# Homo sapiens SLC43A2 (Large neutral amino acids transporter small subunit 4) [Q8N370]

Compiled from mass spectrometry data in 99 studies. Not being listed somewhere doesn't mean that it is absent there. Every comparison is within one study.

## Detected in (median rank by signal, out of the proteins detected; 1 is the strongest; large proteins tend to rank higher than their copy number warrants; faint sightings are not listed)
  jejunal enterocytes — no. 1000 of 6200 (1 study)
  head and neck squamous cell carcinoma tumor — no. 1700 of 9200 (1 study)
  intermediate monocytes — no. 1200 of 4100 (1 study)
  tonsil — no. 1400 of 5000 (1 study)
  blood — no. 1200 of 3400 (1 study)
  placental villi — no. 1400 of 3200 (1 study)
  placental villi (Homo sapiens with Zika virus) — no. 1400 of 3200 (1 study)
  kidney cortex — no. 1800 of 4600 (2 studies, 1500 to 2100)
  kidney — no. 2100 of 4500 (3 studies, 2000 to 2700)
  jejunal mucosa — no. 2600 of 6400 (1 study)
  monocyte-derived macrophages — no. 2500 of 5000 (4 studies, 1600 to 3100)
  SW1463 cells — no. 3500 of 8600 (1 study)
  kidney tubulointerstitium — no. 3200 of 6800 (1 study)
  COR-L24 cells — no. 3600 of 8500 (1 study)
  22Rv1 cells — no. 3100 of 6300 (2 studies, 2700 to 3600)
  thoracic aorta — no. 3400 of 6800 (1 study)
  synovial membrane — no. 3600 of 7000 (1 study)
  placenta barrier model — no. 3700 of 7000 (1 study)
  iPSC-derived neural cells — no. 4000 of 8300 (1 study)
  prefrontal cortex — no. 4200 of 8500 (1 study)
  iPSC-derived midbrain progenitor cells — no. 3700 of 6700 (1 study)
  iPSC-derived microglia — no. 3800 of 6700 (2 studies, 3000 to 4500)
  lymphoma cell lines — no. 4500 of 9100 (1 study)
  pancreatic tumor — no. 4200 of 7600 (1 study)
  white matter — no. 4000 of 6900 (1 study)
  iPSC-derived dopaminergic neurons — no. 4600 of 8800 (1 study)
  MCF7 cells — no. 4700 of 8600 (3 studies, 3500 to 5400)
  HAP1 cells — no. 4400 of 7600 (5 studies, 3100 to 5600)
  pleura — no. 3900 of 5500 (1 study)
  valve interstitial cells — no. 4600 of 7600 (1 study)
  induced pluripotent stem cells — no. 4500 of 7100 (1 study)
  pancreatic islets — no. 4400 of 6900 (1 study)
  Flp-In 293 cells — no. 4800 of 7700 (1 study)
  microglia — no. 4700 of 7200 (1 study)
  iPSC-derived macrophages — no. 5300 of 9100 (1 study)
  iPSC-derived neuronal cells — no. 5100 of 7600 (1 study)
  colorectal tumor — no. 5900 of 10000 (1 study)
  embryonic stem cells — no. 6000 of 8900 (1 study)
  embryoid bodies — no. 6200 of 9500 (1 study)
  foreskin fibroblasts — no. 6000 of 8800 (1 study)
  trophectoderm-like cells — no. 6000 of 8600 (1 study)
  A549 cells (Homo sapiens with Influenza A virus) — no. 6000 of 8600 (1 study)
  Merkel cell carcinoma xenograft tumor (Homo sapiens with Mus musculus) — no. 7300 of 11000 (1 study)

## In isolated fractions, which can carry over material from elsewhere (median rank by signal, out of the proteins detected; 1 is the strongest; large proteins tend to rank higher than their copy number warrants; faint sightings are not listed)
  monocytes, cell surface — no. 46 of 500 (1 study)
  CD14+ monocytes, cell surface — no. 83 of 500 (1 study)
  HF-TERT fibroblasts, cell surface (Homo sapiens with human cytomegalovirus) — no. 280 of 1700 (1 study)
  pancreatic stellate cells, cell surface — no. 310 of 1800 (1 study)
  T128 cells, cell surface — no. 520 of 2800 (1 study)

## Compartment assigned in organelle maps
  plasma membrane — HCC827 cells, iNeurons

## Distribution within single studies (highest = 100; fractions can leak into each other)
  breast cancer cell lines 100, biliary tract cancer cell lines 79, stomach cancer cell lines 73, large intestine cancer cell lines 62, down to thyroid cancer cells 9
  BT-549 cells 100, HCC1187 cells 42, MCF7 cells 37, SK-BR-3 cells 28, down to LCC2 cells 17
  MCF7 cells 100, CAL-51 cells 82, T47D cells 74, HCC1143 cells 59, down to SUM149PT cells 26
  Kupffer cells 100, liver sinusoidal endothelial cells 6, hepatic stellate cells 2
  KOPN-8 cells cell surface 100, REH cells cell surface 94, EBV B lymphoblastoid cells cell surface 86, BV-173 cells cell surface 54, down to BEL-1 cells cell surface 17
  COG-LL-394h cells 100, COG-LL-402h cells 78, MHH-CALL-4 cells 56, COG-LL-317 cells 38, down to NALL-1 cells 4
  COR-L24 cells 100, KYSE-270 cells 17, TT cells 13
  fractions of neural stem cells: nucleus 100, whole 64, cytosol 50

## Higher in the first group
  1% O2 vs 20% O2 for 7 days [primary human coronary artery endothelial cells cultured for 7 days]: quantified only in 1% O2 (n=5)
  cortical organoids (IDMA medium) vs undifferentiated iPSCs [10-week cortical organoids differentiated from human induced pluripotent stem cells vs human induced pluripotent stem cells (UCLiOO017-A-1 line)]: quantified only in IDMA organoid (n=3)
  cortical organoids (BrainPhys medium) vs undifferentiated iPSCs [10-week cortical organoids differentiated from human induced pluripotent stem cells vs human induced pluripotent stem cells (UCLiOO017-A-1 line)]: quantified only in BrainPhys organoid (n=3)
  Torin plus ATR inhibitor vs Torin alone [cultured human cells (FamC set)]: 2-fold (n=4)
  WEHI-092 (10 µM, 6 h) vs DMSO [human DLD-1 colorectal cancer cells]: quantified only in WEHI-092 6 h (n=5)
  WEHI-092 (6 h) vs DMSO [human DLD-1 colorectal adenocarcinoma cells]: quantified only in WEHI-092 6 h (n=5)
  embryoid body differentiation vs undifferentiated stem cells [embryoid bodies differentiated from human HS980 embryonic stem cells vs human HS980 embryonic stem cells]: 1.6-fold (n=3)
  YRDC knockdown vs control knockdown, both in high threonine medium [human GSC456 glioblastoma stem cells]: 2-fold (n=4)
  auxin-induced UPF1 depletion (18 h) vs DMSO [human HCT116 cells with auxin-inducible degron-tagged UPF1]: 2-fold (n=5)
  indisulam (24 h) vs DMSO [human HCT116 cells]: 3.6-fold (n=6)
  10 µM DUBTAC A1 (48 h) vs DMSO [human Huh7 cells]: 1.8-fold (n=3)
  1 mM FAC vs untreated [human Huh7 hepatoma cells]: 1.6-fold (n=4)
  10 mM FAC vs untreated [human Huh7 hepatoma cells]: 2.3-fold (n=4)
  1 mM FAC with copper vs untreated [human Huh7 hepatoma cells]: 1.6-fold (n=4)
  10 mM FAC with copper vs untreated [human Huh7 hepatoma cells]: 2-fold (n=4)
  day 7 vs day 0 of differentiation [human imBMEP-A immortalized bone marrow erythroid progenitor cells]: 3.2-fold (n=8)
  induced hepatocytes vs iPSCs, both control [induced hepatocytes differentiated from human iPSCs in culture vs human induced pluripotent stem cells]: quantified only in iHep control (n=5)
  Ngn2-induced neurons (18 days) vs hiPSCs [human hiPSC-derived Ngn2-induced neurons vs human hiPSCs]: quantified only in iN neurons (n=2)
  day 21 of neuronal differentiation vs undifferentiated iPSCs [human KOLF2.1J iPSCs differentiated into neurons in culture]: 1.8-fold (n=5)
  MYLIP knockdown vs non-targeting control [lysosomes isolated by Lyso-IP from human K562 CRISPRi cells (total lysosomal extract)]: 1.3-fold (n=3)
  ATP6V1E1 knockdown vs non-targeting control [lysosomes isolated by Lyso-IP from human K562 CRISPRi cells (total lysosomal extract)]: 1.8-fold (n=3)
  hepatocellular carcinoma tumor vs adjacent non-tumorous liver [immune cell-depleted cell pellets (tumor, hepatocyte and stromal cells) from liver tissue of patients with hepatocellular carcinoma]: 3.2-fold (n=29)
  long-term estrogen deprivation vs parental regular medium [human MCF7 breast cancer cells]: 3.8-fold (n=3)
  JPH203 vs untreated [human MIA PaCa-2 pancreatic cancer cells]: 1.9-fold (n=3)
  DOT1L inhibitor plus EZH2 inhibitor vs DMSO [human OCI-Ly18 diffuse large B cell lymphoma cells]: 1.6-fold (n=4)
  late-stage vs early-stage model [bioprinted 3D vascularized placenta barrier tissue models made from primary human trophoblasts and stroma cells]: 2.4-fold (n=3)
  PMA-differentiated M0 macrophages vs undifferentiated THP-1 monocytes [PMA-differentiated human THP-1 macrophages vs human THP-1 cells]: quantified only in M0 (n=3)

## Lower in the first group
  EBV infection (2 days) vs uninfected [primary B cells isolated from human peripheral blood and cultured]: 1.3-fold (n=3)
  IFNα2a vs untreated [cell surface-enriched proteins from primary human CD14+ monocytes cultured overnight]: 1.6-fold (n=5)
  embryoid bodies vs iPSCs [embryoid bodies differentiated from human hi12 iPSCs vs human hi12 induced pluripotent stem cells]: 1.5-fold (n=3)
  embryoid body differentiation vs undifferentiated stem cells [embryoid bodies differentiated from human H9 embryonic stem cells vs human H9 embryonic stem cells]: 1.8-fold (n=3)
  TGFB1 (10 ng/mL, 48 h) vs untreated [human HCCLM3 hepatocellular carcinoma cells]: 1.9-fold (n=3)
  hypoxia (1% O2, 1 week) vs normoxia (21% O2) [human HEK293 wild-type cells]: quantified only in Normoxia (n=3)
  HNF4A DNA-binding domain deletion vs wild type, at day 16 [immature hepatocytes (day 16 of differentiation) derived from human embryonic stem cells]: 1.7-fold (n=4)
  day 3 of neuronal differentiation vs undifferentiated iPSCs [human KOLF2.1J iPSCs differentiated into neurons in culture]: quantified only in day 0 (n=5)
  CL1-5 cell line vs CL1-0 cell line [membrane proteins from human lung adenocarcinoma cell lines]: quantified only in CL1-0 (n=3)
  interferon gamma (M1 polarisation) vs M-CSF-only control [surface proteins of human monocyte-derived macrophages differentiated in culture from CD14+ blood monocytes]: 2.4-fold (n=2)
  extracellular ORF8 (48 h) vs mock [human monocyte-derived M1 macrophages (M-CSF differentiated, then LPS and IFN-γ for 2 days)]: 1.7-fold (n=3)
  SW620 vs SW480 cells [human SW620 colorectal adenocarcinoma cells vs human SW480 colorectal adenocarcinoma cells]: 1.5-fold (n=3)
  BAP1 overexpression vs control, after syncytiotrophoblast differentiation [syncytiotrophoblasts differentiated in culture from human trophoblast stem cells]: 1.6-fold (n=3)
  BAP1 overexpression vs control [trophoblast organoids derived from human trophoblast stem cells]: 1.5-fold (n=3)

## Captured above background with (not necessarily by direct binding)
  N3pSof probe (100 µM) vs DMSO [probe-labelled protein enrichments from human HEK293T cells]: quantified only in N3pSof 100 µM (n=4)
  galectin-9 IP vs isotype IgG IP [anti-galectin-9 immunoprecipitates from human monocyte-derived dendritic cells vs anti-IgG isotype control immunoprecipitates from human monocyte-derived dendritic cells]: quantified only in Gal9 IP (n=3)

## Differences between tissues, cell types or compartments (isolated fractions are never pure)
  late vs early endosomes, infected without amphotericin B [Homo sapiens A549 cells]: 1.7-fold higher (n=3)
  nucleus vs whole cell input [human neural stem cells]: 1.5-fold higher (n=4)
  nucleus vs cytosol [human neural stem cells]: 2-fold higher (n=4)
  RS4;11 B-ALL cells vs EBV B lymphoblastoid cells [Homo sapiens cell surface]: 3.5-fold lower (n=3)

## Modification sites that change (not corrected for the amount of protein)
  K558 ubiquitination (GlyGly on lysine) (Q8N370): CSK inhibitor (5 min) vs DMSO [human TMD8 B-cell lymphoma cells]: 3.4-fold higher (n=2)
  S274 phosphorylation (Q8N370): 30 min anti-IgM stimulation vs unstimulated, both with DMSO solvent [human BL-2 Burkitt lymphoma cells]: 1.6-fold higher (n=2)
  S274 phosphorylation (Q8N370): 10% serum (10 min) vs untreated [human HaCaT cells]: 2.5-fold higher (n=4)
  S274 phosphorylation (Q8N370): LB-100 (4 µM, 12 h) vs untreated [human SW-480 colorectal adenocarcinoma cells]: 1.5-fold higher (n=4)
  S297 phosphorylation (Q8N370): 10% serum (10 min) vs untreated [human cardiac myocytes (HCM) in culture]: 2.7-fold lower (n=4)
  S297 phosphorylation (Q8N370): FGF4 (1 h) vs untreated [human MCF-7 breast cancer cells]: 2-fold lower (n=3)
  S297 phosphorylation (Q8N370): 10% serum (10 min) vs untreated [human ML-1 cells]: 1.8-fold lower (n=4)
  S297 phosphorylation (Q8N370): vvDD-IL2 vaccinia virus infection vs mock [human PANC-1 pancreatic carcinoma cells]: 2.4-fold lower (n=4)
  S297 phosphorylation (Q8N370): 2 µM rosiglitazone vs solvent control [differentiated human SGBS adipocytes at day 12]: quantified only in rosiglitazone (n=4)